**Homo sapiens Anoctamin-9 (ANO9)**

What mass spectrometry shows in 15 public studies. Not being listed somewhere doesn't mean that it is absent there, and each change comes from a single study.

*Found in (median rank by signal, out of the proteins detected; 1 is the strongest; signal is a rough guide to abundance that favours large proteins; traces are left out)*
- jejunal enterocytes	rank 2500 of 6200 (1 study)
- intestinal organoid monolayers (Homo sapiens with microbial community)	rank 2700 of 6300 (1 study)
- jejunal mucosa	rank 3100 of 6400 (1 study)
- colon goblet cells	rank 3800 of 6800 (1 study)
- SW1463 cells	rank 4600 of 8600 (1 study)
- transplanted colon organoids	rank 4200 of 6700 (1 study)
- colon organoids	rank 4400 of 7400 (1 study)
- N/TERT-1 keratinocytes	rank 4800 of 6900 (1 study)
- colorectal tumor	rank 6200 of 10000 (1 study)
- LS180 cells	rank 6900 of 11000 (1 study)
- Merkel cell carcinoma xenograft tumor (Homo sapiens with Mus musculus)	rank 7400 of 11000 (1 study)

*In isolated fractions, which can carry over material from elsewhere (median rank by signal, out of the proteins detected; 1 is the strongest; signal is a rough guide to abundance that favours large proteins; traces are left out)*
- plasma cells, cell surface	rank 730 of 3500 (1 study)

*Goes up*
- day 1 vs day 0 of neuronal differentiation [H9 human embryonic stem cells differentiating into induced neurons by NGN2 induction]: 1.7× (n=2)
- day 2 vs day 0 of neuronal differentiation [H9 human embryonic stem cells differentiating into induced neurons by NGN2 induction]: 3.2× (n=2)
- day 4 vs day 0 of neuronal differentiation [H9 human embryonic stem cells differentiating into induced neurons by NGN2 induction]: 1.5× (n=2)
- day 17 of differentiation vs day 0 [human induced pluripotent stem cells differentiated into keratinocytes in culture]: quantified only in Day 17 (n=5)
- basal-out suspension culture vs Matrigel culture, both in differentiation medium for 6 days [human jejunal enteroids derived from adult stem cells]: 7.5× (n=4)
- apical-out suspension culture vs Matrigel culture, both in differentiation medium for 6 days [human jejunal enteroids derived from adult stem cells]: 4.5× (n=4)
- DOT1L inhibitor plus EZH2 inhibitor vs DMSO [human OCI-Ly8 diffuse large B cell lymphoma cells]: quantified only in Combination (n=4)

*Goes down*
- day 6 vs day 0 of neuronal differentiation [H9 human embryonic stem cells differentiating into induced neurons by NGN2 induction]: 1.4× (n=2)
- day 8 vs day 0 of neuronal differentiation [H9 human embryonic stem cells differentiating into induced neurons by NGN2 induction]: 2.1× (n=2)
- day 10 vs day 0 of neuronal differentiation [H9 human embryonic stem cells differentiating into induced neurons by NGN2 induction]: 2.1× (n=2)
- day 12 vs day 0 of neuronal differentiation [H9 human embryonic stem cells differentiating into induced neurons by NGN2 induction]: 1.7× (n=2)
- Crohn's disease vs healthy control [intestinal biopsies (ileum or colon) from newly diagnosed, treatment-naive patients and healthy controls]: 1.7× (n=67)
- squamous cell carcinoma vs adenocarcinoma [early-stage non-small cell lung cancer tumours]: 1.3× (n=32)
- large cell carcinoma vs adenocarcinoma [early-stage non-small cell lung cancer tumours]: 1.4× (n=22)

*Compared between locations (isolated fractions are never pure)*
- membrane/organelle fraction vs cytosol, resting cells [Homo sapiens CD4+ T cells]: 1.5× higher (n=3)